## Atrial lipids in male mice heterozygous for a cardiac dominant-negative PI3K transgene versus non-transgenic controls

A dominant-negative PI3K transgene expressed only in heart muscle cells dampens class IA PI3K signalling, which normally supports physiological cardiac growth. Atria from about 20-week-old male FVB/N mice carrying one copy of the transgene were compared with non-transgenic littermates. Lipids were measured by targeted LC-MS/MS after a 6-hour fast.

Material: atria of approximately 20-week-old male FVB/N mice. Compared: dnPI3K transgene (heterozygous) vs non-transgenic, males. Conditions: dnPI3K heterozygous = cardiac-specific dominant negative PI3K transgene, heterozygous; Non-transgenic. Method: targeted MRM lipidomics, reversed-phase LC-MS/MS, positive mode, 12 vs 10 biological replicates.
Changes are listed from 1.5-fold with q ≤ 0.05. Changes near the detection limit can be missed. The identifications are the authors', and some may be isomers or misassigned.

Of 621 compounds compared, 11 were higher and 10 lower in “dnPI3K heterozygous” than in “Non-transgenic”.

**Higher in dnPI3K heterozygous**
{"Metabolite": "GM3 18:2;O2/24:1", "Factor": "3.7-fold", "q": 0.0002}
{"Metabolite": "Hex2Cer 18:2;O2/24:1", "Factor": "2.9-fold", "q": 0.02}
{"Metabolite": "HexCer 18:2;O2/22:0", "Factor": "2.2-fold", "q": 0.03}
{"Metabolite": "GM3 18:1;O2/24:1", "Factor": "2.1-fold", "q": 0.0003}
{"Metabolite": "GM3 18:1;O2/24:0", "Factor": "2-fold", "q": 0.005}
{"Metabolite": "GM3 18:1;O2/16:0", "Factor": "1.9-fold", "q": 0.0003}
{"Metabolite": "PE P-16:0/18:3", "Factor": "1.8-fold", "q": 0.02}
{"Metabolite": "GM3 18:1;O2/22:0", "Factor": "1.7-fold", "q": 0.0004}
{"Metabolite": "HexCer 18:1;O2/24:1", "Factor": "1.6-fold", "q": 0.02}
{"Metabolite": "PC 38:4", "Factor": "1.6-fold", "q": "4e-06"}
{"Metabolite": "HexCer 18:1;O2/16:0", "Factor": "1.5-fold", "q": 0.02}

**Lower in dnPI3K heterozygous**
{"Molecule": "PE O-16:0/22:6", "Factor": "2.4-fold", "q": "3e-06"}
{"Molecule": "PE O-18:1/22:6", "Factor": "2.1-fold", "q": 0.0003}
{"Molecule": "PE O-18:0/22:6", "Factor": "1.9-fold", "q": "3e-06"}
{"Molecule": "DG 18:2_22:6", "Factor": "1.8-fold", "q": 0.004}
{"Molecule": "PC 44:12", "Factor": "1.7-fold", "q": 0.02}
{"Molecule": "PI 39:6", "Factor": "1.7-fold", "q": 0.007}
{"Molecule": "PI 18:0_22:6", "Factor": "1.6-fold", "q": 0.0003}
{"Molecule": "PI 38:6", "Factor": "1.6-fold", "q": 0.0006}
{"Molecule": "PC 18:0_22:6", "Factor": "1.6-fold", "q": 0.0003}
{"Molecule": "PC 38:7", "Factor": "1.5-fold", "q": 0.02}

GM3 gangliosides, a lactosylceramide and hexosylceramides lead the higher species, with GM3 18:2;O2/24:1 up nearly fourfold. DHA (22:6)-containing ether PE, PC and PI species are lower.